== SYNJ2BP Equus caballus synaptojanin 2 binding protein (SYNJ2BP), mRNA., Equus caballus ==

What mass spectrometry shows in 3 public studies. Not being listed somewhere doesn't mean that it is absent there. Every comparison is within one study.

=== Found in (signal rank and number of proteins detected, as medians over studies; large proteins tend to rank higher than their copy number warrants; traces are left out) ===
left ventricle — #1700 of 4500 (1 study)
right ventricle — #2000 of 4600 (1 study)
left atrium — #2000 of 3800 (2 studies, 1800 to 2100)
right atrium — #2400 of 4800 (1 study)
superficial digital flexor tendon — #2700 of 4600 (1 study)
deep digital flexor tendon — #2600 of 3900 (1 study)